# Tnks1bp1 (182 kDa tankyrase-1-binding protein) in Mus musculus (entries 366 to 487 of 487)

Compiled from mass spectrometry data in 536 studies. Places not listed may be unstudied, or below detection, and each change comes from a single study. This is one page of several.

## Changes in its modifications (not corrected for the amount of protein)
- S1657 phosphorylation (P58871): TrkC D240A;D242A knock-in vs wild type, in cortex of 4-6 week-old mice: 1.4x higher (n=4)
- S1657 phosphorylation (P58871): 72 h of epiblast-like cell induction vs untreated, in mouse embryonic stem cells (E14TG2a) differentiated towards epiblast-like cells: 2.6x higher (n=4)
- S1680 phosphorylation (P58871): 32 °C vs 37 °C, both in 350 mOsm/l medium, in quiescent primary lung fibroblasts from mice, grown to confluence in culture: 1.5x lower (n=2)
- S1706 phosphorylation (P58871): 4OHT induction of cRAF-ErT2 (2 h) vs non-induced, both with DMSO, in Erk1-knockout, Erk2-null mouse embryonic stem cells expressing analogue-sensitive Erk2 Q103A and inducible cRAF-ErT2: 1.6x higher (n=3)
- S178 phosphorylation (P58871): insulin (100 nM, 10 min) vs no insulin, in control cells, in mouse 3T3-L1 adipocytes differentiated in culture: 1.9x higher (n=6)
- S178 phosphorylation (P58871): insulin (100 nM, 10 min) vs no insulin, in dexamethasone-treated cells, in mouse 3T3-L1 adipocytes differentiated in culture: 2.3x higher (n=4)
- S178 phosphorylation (P58871): insulin (100 nM, 10 min) vs no insulin, in MPQ-treated cells, in mouse 3T3-L1 adipocytes differentiated in culture: 2.1x higher (n=4)
- S178 phosphorylation (P58871): insulin (100 nM, 10 min) vs no insulin, in antimycin A-treated cells, in mouse 3T3-L1 adipocytes differentiated in culture: 1.6x higher (n=4); this study has 4 more such comparisons
- S178 phosphorylation (P58871): high KCl (56 mM, 5 min) vs low KCl (5.6 mM, 5 min), in cultured hippocampal neurons from mouse embryos (DIV21): 1.9x lower (n=4)
- S178 phosphorylation (P58871): day 3 vs day 1 after plating, wild-type Erk1, in mouse NIH3T3 cell clones stably expressing human Erk1: 3.9x lower (n=3)
- S178 phosphorylation (P58871): day 3 vs day 1 after plating, Erk1 R84H, in mouse NIH3T3 cell clones stably expressing human Erk1: 3.6x lower (n=3)
- S178 phosphorylation (P58871): day 3 vs day 1 after plating, Erk1 R84S, in mouse NIH3T3 cell clones stably expressing human Erk1: 2.5x lower (n=3)
- S214 phosphorylation (P58871): TrkC D240A;D242A knock-in vs wild type, in cortex of 4-6 week-old mice: 1.6x higher (n=4)
- S214 phosphorylation (P58871): TrkC D240A;D242A knock-in vs wild type, in hippocampus of 4-week-old mice: 1.8x higher (n=4)
- S220 phosphorylation (P58871): pilocarpine-induced status epilepticus vs mock treatment, both 4 h after, diazepam given to both, in hippocampus of adult male C57BL/6N mice: 1.3x higher (n=4)
- S236 phosphorylation (P58871): chronic insulin vs untreated, both insulin-stimulated, in mouse 3T3-L1 adipocytes differentiated in culture: 4.3x higher (n=4)
- S247 phosphorylation (P58871): chronic insulin vs untreated, both insulin-stimulated, in mouse 3T3-L1 adipocytes differentiated in culture: 2.6x higher (n=4)
- S247 phosphorylation (P58871): TNF vs untreated, both insulin-stimulated, in mouse 3T3-L1 adipocytes differentiated in culture: 2.2x higher (n=4)
- S247 phosphorylation (P58871): 32 °C vs 37 °C, both in 350 mOsm/l medium, in quiescent primary lung fibroblasts from mice, grown to confluence in culture: 1.8x higher (n=2)
- S247 phosphorylation (P58871): BVD-523 vs no inhibitor, Erk1 R84S, day 3, in mouse NIH3T3 cell clones stably expressing human Erk1: 2x higher (n=3)
- S300 phosphorylation (P58871): chronic insulin vs untreated, both insulin-stimulated, in mouse 3T3-L1 adipocytes differentiated in culture: 1.9x higher (n=4)
- S300 phosphorylation (P58871): dexamethasone vs untreated, both insulin-stimulated, in mouse 3T3-L1 adipocytes differentiated in culture: 1.9x lower (n=4)
- S300 phosphorylation (P58871): TNF vs untreated, both insulin-stimulated, in mouse 3T3-L1 adipocytes differentiated in culture: 1.9x higher (n=4)
- S300 phosphorylation (P58871): dexamethasone vs untreated, both unstimulated, in mouse 3T3-L1 adipocytes differentiated in culture: 2.4x lower (n=4)
- S300 phosphorylation (P58871): TNF vs untreated, both unstimulated, in mouse 3T3-L1 adipocytes differentiated in culture: 1.7x higher (n=4)
- S300 phosphorylation (P58871): 32 °C vs 37 °C, both in 350 mOsm/l medium, in quiescent primary lung fibroblasts from mice, grown to confluence in culture: 1.4x higher (n=2)
- S429 phosphorylation (P58871): insulin stimulation vs no insulin, both untreated, in 3T3-L1 adipocytes differentiated in culture from fibroblasts: 2.8x lower (n=4)
- S429 phosphorylation (P58871): insulin (100 nM, 10 min) vs no insulin, in control cells, in mouse 3T3-L1 adipocytes differentiated in culture: 2.9x lower (n=6)
- S429 phosphorylation (P58871): insulin (100 nM, 10 min) vs no insulin, in dexamethasone-treated cells, in mouse 3T3-L1 adipocytes differentiated in culture: 3.2x lower (n=4)
- S429 phosphorylation (P58871): insulin (100 nM, 10 min) vs no insulin, in TNF-treated cells, in mouse 3T3-L1 adipocytes differentiated in culture: 2.5x lower (n=4)
- S429 phosphorylation (P58871): insulin (100 nM, 10 min) vs no insulin, in MPQ-treated cells, in mouse 3T3-L1 adipocytes differentiated in culture: 2.8x lower (n=4); this study has 5 more such comparisons
- S429 phosphorylation (P58871): 450 mOsm/l medium vs 350 mOsm/l control, both at 37 °C, in quiescent primary lung fibroblasts from mice, grown to confluence in culture: 1.7x higher (n=2)
- S429 phosphorylation (P58871): 32 °C vs 37 °C, both in 350 mOsm/l medium, in quiescent primary lung fibroblasts from mice, grown to confluence in culture: 1.4x higher (n=2)
- S429 phosphorylation (P58871): BVD-523 vs no inhibitor, Erk1 R84S, day 3, in mouse NIH3T3 cell clones stably expressing human Erk1: 2x lower (n=3)
- S437 phosphorylation (P58871): chronic insulin vs untreated, both insulin-stimulated, in mouse 3T3-L1 adipocytes differentiated in culture: 2.1x higher (n=4)
- S539 phosphorylation (P58871): dexamethasone vs untreated, both insulin-stimulated, in mouse 3T3-L1 adipocytes differentiated in culture: 1.7x lower (n=4)
- S539 phosphorylation (UID113760): 0.1 Gy X-rays vs unirradiated, 0.5 h after irradiation, in mouse IB10 embryonic stem cells: 1.6x lower (n=6)
- S539 phosphorylation (UID113760): 1 Gy X-rays vs unirradiated, 0.5 h after irradiation, in mouse IB10 embryonic stem cells: 1.6x lower (n=6)
- S568 phosphorylation (P58871): insulin stimulation vs no insulin, both untreated, in 3T3-L1 adipocytes differentiated in culture from fibroblasts: 2.1x higher (n=4)
- S568 phosphorylation (P58871): insulin (100 nM, 10 min) vs no insulin, in control cells, in mouse 3T3-L1 adipocytes differentiated in culture: 1.8x higher (n=6)
- S568 phosphorylation (P58871): insulin (100 nM, 10 min) vs no insulin, in dexamethasone-treated cells, in mouse 3T3-L1 adipocytes differentiated in culture: 1.8x higher (n=4)
- S568 phosphorylation (P58871): insulin (100 nM, 10 min) vs no insulin, in MPQ-treated cells, in mouse 3T3-L1 adipocytes differentiated in culture: 2.5x higher (n=4)
- S568 phosphorylation (P58871): insulin (100 nM, 10 min) vs no insulin, in antimycin A-treated cells, in mouse 3T3-L1 adipocytes differentiated in culture: 1.9x higher (n=4)
- S568 phosphorylation (P58871): dexamethasone vs untreated, both insulin-stimulated, in mouse 3T3-L1 adipocytes differentiated in culture: 1.7x lower (n=4)
- S568 phosphorylation (P58871): 1 h of epiblast-like cell induction vs untreated, in mouse embryonic stem cells (E14TG2a) differentiated towards epiblast-like cells: 3.2x higher (n=4)
- S568 phosphorylation (P58871): 4OHT induction of cRAF-ErT2 (2 h) vs non-induced, both with DMSO, in Erk1-knockout, Erk2-null mouse embryonic stem cells expressing analogue-sensitive Erk2 Q103A and inducible cRAF-ErT2: 2.2x higher (n=3)
- S568 phosphorylation (P58871): pilocarpine-induced status epilepticus vs mock treatment, both 4 h after, diazepam given to both, in hippocampus of adult male C57BL/6N mice: 1.6x higher (n=4)
- S602 phosphorylation (P58871): chronic insulin vs untreated, both insulin-stimulated, in mouse 3T3-L1 adipocytes differentiated in culture: 1.6x higher (n=4)
- S602 phosphorylation (P58871): TNF vs untreated, both insulin-stimulated, in mouse 3T3-L1 adipocytes differentiated in culture: 1.7x higher (n=4)
- S602 phosphorylation (P58871): HBSS starvation (1 h) vs fed DMEM, in ULK1-re-expressing cells, in ULK1/ULK2 double knockout mouse embryonic fibroblasts: 1.5x higher (n=5)
- S602 phosphorylation (P58871): etoposide (0.5 µM, 4 h) vs untreated, in mouse embryonic stem cells grown in SILAC medium: 1.5x lower (n=2)
- S602 phosphorylation (P58871): 32 °C vs 37 °C, both in 350 mOsm/l medium, in quiescent primary lung fibroblasts from mice, grown to confluence in culture: 1.5x higher (n=2)
- S602 phosphorylation (P58871): p38a deletion (4-hydroxytamoxifen) vs ethanol vehicle, in mouse mammary tumour cells with a conditional p38a (Mapk14) allele, SILAC-labelled cultures, phosphopeptide-enriched: 1.9x higher (n=7)
- S692 phosphorylation (P58871): insulin (100 nM, 10 min) vs no insulin, in control cells, in mouse 3T3-L1 adipocytes differentiated in culture: quantified only in control insulin (n=6)
- S692 phosphorylation (P58871): insulin (100 nM, 10 min) vs no insulin, in MPQ-treated cells, in mouse 3T3-L1 adipocytes differentiated in culture: quantified only in MPQ insulin (n=4)
- S713 phosphorylation (P58871): 32 °C vs 37 °C, both in 350 mOsm/l medium, in quiescent primary lung fibroblasts from mice, grown to confluence in culture: 1.4x higher (n=2)
- S763 phosphorylation (P58871): insulin stimulation vs no insulin, both untreated, in 3T3-L1 adipocytes differentiated in culture from fibroblasts: 1.8x higher (n=4)
- S763 phosphorylation (P58871): insulin (100 nM, 10 min) vs no insulin, in MPQ-treated cells, in mouse 3T3-L1 adipocytes differentiated in culture: 1.6x higher (n=4)
- S783 phosphorylation (P58871): pilocarpine-induced status epilepticus vs mock treatment, both 4 h after, diazepam given to both, in hippocampus of adult male C57BL/6N mice: 2.1x higher (n=4)
- S796 phosphorylation (P58871): TNF vs untreated, both insulin-stimulated, in mouse 3T3-L1 adipocytes differentiated in culture: 2.1x higher (n=4)
- S796 phosphorylation (P58871): TNF vs untreated, both unstimulated, in mouse 3T3-L1 adipocytes differentiated in culture: 1.9x higher (n=4)
- S796 phosphorylation (P58871): p38a deletion (4-hydroxytamoxifen) vs ethanol vehicle, in mouse mammary tumour cells with a conditional p38a (Mapk14) allele, SILAC-labelled cultures, phosphopeptide-enriched: 1.5x lower (n=7)
- S796 phosphorylation (P58871): Fgfr2 lacking exon 18 overexpression vs GFP, in mouse NMuMG mammary epithelial cells stably expressing the indicated construct: 1.8x lower (n=4)
- S796 phosphorylation (P58871): Fgfr2 lacking exon 18 vs full-length Fgfr2, in mouse NMuMG mammary epithelial cells stably expressing the indicated construct: 1.7x lower (n=4)
- S807 phosphorylation (P58871): chronic insulin vs untreated, both insulin-stimulated, in mouse 3T3-L1 adipocytes differentiated in culture: 2x higher (n=4)
- S866 phosphorylation (P58871): chronic insulin vs untreated, both insulin-stimulated, in mouse 3T3-L1 adipocytes differentiated in culture: 1.6x higher (n=4)
- S866 phosphorylation (P58871): TNF vs untreated, both insulin-stimulated, in mouse 3T3-L1 adipocytes differentiated in culture: 2x higher (n=4)
- S866 phosphorylation (P58871): TNF vs untreated, both unstimulated, in mouse 3T3-L1 adipocytes differentiated in culture: 1.8x higher (n=4)
- S866 phosphorylation (P58871): 32 °C vs 37 °C, both in 350 mOsm/l medium, in quiescent primary lung fibroblasts from mice, grown to confluence in culture: 1.4x higher (n=2)
- S869 phosphorylation (P58871): insulin (100 nM, 10 min) vs no insulin, in control cells, in mouse 3T3-L1 adipocytes differentiated in culture: 9.3x higher (n=6)
- S869 phosphorylation (P58871): insulin (100 nM, 10 min) vs no insulin, in chronic insulin-treated cells, in mouse 3T3-L1 adipocytes differentiated in culture: 3.7x higher (n=4)
- S869 phosphorylation (P58871): insulin (100 nM, 10 min) vs no insulin, in dexamethasone-treated cells, in mouse 3T3-L1 adipocytes differentiated in culture: 2.7x higher (n=4)
- S869 phosphorylation (P58871): insulin (100 nM, 10 min) vs no insulin, in TNF-treated cells, in mouse 3T3-L1 adipocytes differentiated in culture: 6.6x higher (n=4); this study has 6 more such comparisons
- S887 phosphorylation (P58871): insulin (100 nM, 10 min) vs no insulin, in control cells, in mouse 3T3-L1 adipocytes differentiated in culture: 2.6x higher (n=6)
- S887 phosphorylation (P58871): insulin (100 nM, 10 min) vs no insulin, in MPQ-treated cells, in mouse 3T3-L1 adipocytes differentiated in culture: 2.1x higher (n=4)
- S887 phosphorylation (P58871): insulin (100 nM, 10 min) vs no insulin, in antimycin A-treated cells, in mouse 3T3-L1 adipocytes differentiated in culture: 1.9x higher (n=4)
- S887 phosphorylation (P58871): chronic insulin vs untreated, both insulin-stimulated, in mouse 3T3-L1 adipocytes differentiated in culture: 1.5x lower (n=4)
- S887 phosphorylation (P58871): 4OHT induction of cRAF-ErT2 (2 h) vs non-induced, both with DMSO, in Erk1-knockout, Erk2-null mouse embryonic stem cells expressing analogue-sensitive Erk2 Q103A and inducible cRAF-ErT2: 1.8x higher (n=3)
- S887 phosphorylation (P58871): 450 mOsm/l medium vs 350 mOsm/l control, both at 37 °C, in quiescent primary lung fibroblasts from mice, grown to confluence in culture: 1.5x higher (n=2)
- S887 phosphorylation (P58871): Fgfr2 lacking exon 18 overexpression vs GFP, in mouse NMuMG mammary epithelial cells stably expressing the indicated construct: 1.6x lower (n=4)
- S911 phosphorylation (P58871): BCNU and auranofin (2 h) vs untreated, both without insulin, in 3T3-L1 adipocytes differentiated in culture from fibroblasts: 1.9x higher (n=4)
- S911 phosphorylation (P58871): chronic insulin vs untreated, both insulin-stimulated, in mouse 3T3-L1 adipocytes differentiated in culture: 1.8x higher (n=4)
- S911 phosphorylation (P58871): Fgfr2 lacking exon 18 overexpression vs GFP, in mouse NMuMG mammary epithelial cells stably expressing the indicated construct: 1.8x higher (n=4)
- S911 phosphorylation (P58871): Fgfr2 lacking exon 18 fused to Bicc1 vs full-length Fgfr2 fused to Bicc1, in mouse NMuMG mammary epithelial cells stably expressing the indicated construct: 1.6x higher (n=3)
- S927 phosphorylation (P58871): dexamethasone vs untreated, both insulin-stimulated, in mouse 3T3-L1 adipocytes differentiated in culture: 1.6x higher (n=4)
- S927 phosphorylation (P58871): TNF vs untreated, both insulin-stimulated, in mouse 3T3-L1 adipocytes differentiated in culture: 2x higher (n=4)
- S927 phosphorylation (P58871): antimycin A vs untreated, both insulin-stimulated, in mouse 3T3-L1 adipocytes differentiated in culture: 2.8x higher (n=4)
- S927 phosphorylation (P58871): dexamethasone vs untreated, both unstimulated, in mouse 3T3-L1 adipocytes differentiated in culture: 2.6x higher (n=4)
- S927 phosphorylation (P58871): antimycin A vs untreated, both unstimulated, in mouse 3T3-L1 adipocytes differentiated in culture: 3.6x higher (n=4)
- S976 phosphorylation (P58871): BCNU and auranofin (2 h) vs untreated, both without insulin, in 3T3-L1 adipocytes differentiated in culture from fibroblasts: 1.8x higher (n=4)
- S976 phosphorylation (P58871): BCNU and auranofin (2 h) vs untreated, both stimulated with insulin, in 3T3-L1 adipocytes differentiated in culture from fibroblasts: 1.7x higher (n=4)
- S976 phosphorylation (P58871): insulin stimulation vs no insulin, both untreated, in 3T3-L1 adipocytes differentiated in culture from fibroblasts: 1.7x higher (n=4)
- S976 phosphorylation (P58871): 4OHT induction of cRAF-ErT2 (2 h) vs non-induced, both with DMSO, in Erk1-knockout, Erk2-null mouse embryonic stem cells expressing analogue-sensitive Erk2 Q103A and inducible cRAF-ErT2: 2.8x higher (n=3)
- S976 phosphorylation (P58871): 1-NM-PP1 vs DMSO pretreatment, both with 4OHT induction, in Erk1-knockout, Erk2-null mouse embryonic stem cells expressing analogue-sensitive Erk2 Q103A and inducible cRAF-ErT2: 2.6x lower (n=3)
- S976 phosphorylation (P58871): Fgfr2 lacking exon 18 overexpression vs GFP, in mouse NMuMG mammary epithelial cells stably expressing the indicated construct: 1.7x higher (n=4)
- S976 phosphorylation (P58871): Fgfr2 lacking exon 18 fused to Bicc1 vs full-length Fgfr2 fused to Bicc1, in mouse NMuMG mammary epithelial cells stably expressing the indicated construct: 1.7x higher (n=3)
- T1025 phosphorylation (P58871): BCNU and auranofin (2 h) vs untreated, both stimulated with insulin, in 3T3-L1 adipocytes differentiated in culture from fibroblasts: 4.1x higher (n=4)
- T1025 phosphorylation (P58871): insulin stimulation vs no insulin, both untreated, in 3T3-L1 adipocytes differentiated in culture from fibroblasts: 8.3x higher (n=4)
- T1025 phosphorylation (P58871): insulin (100 nM, 10 min) vs no insulin, in control cells, in mouse 3T3-L1 adipocytes differentiated in culture: 49x higher (n=6)
- T1025 phosphorylation (P58871): insulin (100 nM, 10 min) vs no insulin, in TNF-treated cells, in mouse 3T3-L1 adipocytes differentiated in culture: 6.3x higher (n=4)
- T1025 phosphorylation (P58871): insulin (100 nM, 10 min) vs no insulin, in MPQ-treated cells, in mouse 3T3-L1 adipocytes differentiated in culture: 46x higher (n=4)
- T1025 phosphorylation (P58871): insulin (100 nM, 10 min) vs no insulin, in antimycin A-treated cells, in mouse 3T3-L1 adipocytes differentiated in culture: 20x higher (n=4); this study has 2 more such comparisons
- T1275 phosphorylation (P58871): etoposide (0.5 µM, 4 h) vs untreated, in mouse embryonic stem cells grown in SILAC medium: 3.9x lower (n=2)
- T131 phosphorylation (P58871): insulin (100 nM, 10 min) vs no insulin, in control cells, in mouse 3T3-L1 adipocytes differentiated in culture: 8.2x higher (n=6)
- T131 phosphorylation (P58871): insulin (100 nM, 10 min) vs no insulin, in dexamethasone-treated cells, in mouse 3T3-L1 adipocytes differentiated in culture: 7.5x higher (n=4)
- T131 phosphorylation (P58871): insulin (100 nM, 10 min) vs no insulin, in TNF-treated cells, in mouse 3T3-L1 adipocytes differentiated in culture: 4.1x higher (n=4)
- T131 phosphorylation (P58871): insulin (100 nM, 10 min) vs no insulin, in MPQ-treated cells, in mouse 3T3-L1 adipocytes differentiated in culture: 8.7x higher (n=4); this study has 2 more such comparisons
- T131 phosphorylation (P58871): 450 mOsm/l medium vs 350 mOsm/l control, both at 37 °C, in quiescent primary lung fibroblasts from mice, grown to confluence in culture: 1.4x lower (n=2)
- T131 phosphorylation (P58871): BVD-523 vs no inhibitor, Erk1 R84S, day 3, in mouse NIH3T3 cell clones stably expressing human Erk1: 3x lower (n=3)
- T238 phosphorylation (P58871): chronic insulin vs untreated, both insulin-stimulated, in mouse 3T3-L1 adipocytes differentiated in culture: 2.4x higher (n=4)
- T238 phosphorylation (P58871): HBSS starvation (1 h) vs fed DMEM, in ULK1-re-expressing cells, in ULK1/ULK2 double knockout mouse embryonic fibroblasts: 1.6x higher (n=5)
- T238 phosphorylation (P58871): 450 mOsm/l medium vs 350 mOsm/l control, both at 37 °C, in quiescent primary lung fibroblasts from mice, grown to confluence in culture: 1.3x lower (n=2)
- T238 phosphorylation (P58871): day 3 vs day 1 after plating, wild-type Erk1, in mouse NIH3T3 cell clones stably expressing human Erk1: 2x lower (n=3)
- T245 phosphorylation (P58871): chronic insulin vs untreated, both insulin-stimulated, in mouse 3T3-L1 adipocytes differentiated in culture: 2.3x higher (n=4)
- T533 phosphorylation (P58871): dexamethasone vs untreated, both insulin-stimulated, in mouse 3T3-L1 adipocytes differentiated in culture: 1.7x lower (n=4)
- T533 phosphorylation (P58871): HBSS starvation (1 h) vs fed DMEM, in ULK1-re-expressing cells, in ULK1/ULK2 double knockout mouse embryonic fibroblasts: 1.6x higher (n=5)
- T533 and/or S539 phosphorylation (P58871): low dose SKF vs vehicle, in striatum of mice: quantified only in vehicle (n=4)
- T890 phosphorylation (P58871): insulin (100 nM, 10 min) vs no insulin, in dexamethasone-treated cells, in mouse 3T3-L1 adipocytes differentiated in culture: 5.3x lower (n=4)
- T890 phosphorylation (P58871): chronic insulin vs untreated, both insulin-stimulated, in mouse 3T3-L1 adipocytes differentiated in culture: 2.5x higher (n=4)
- T890 phosphorylation (P58871): dexamethasone vs untreated, both insulin-stimulated, in mouse 3T3-L1 adipocytes differentiated in culture: 2.2x lower (n=4)
- T995 phosphorylation (P58871): pilocarpine-induced status epilepticus vs mock treatment, both 4 h after, diazepam given to both, in hippocampus of adult male C57BL/6N mice: 1.5x higher (n=4)
- Y953 phosphotyrosine (P58871): Fgfr2 lacking exon 18 vs full-length Fgfr2, in mouse NMuMG mammary epithelial cells stably expressing the indicated construct: 2.5x higher (n=3)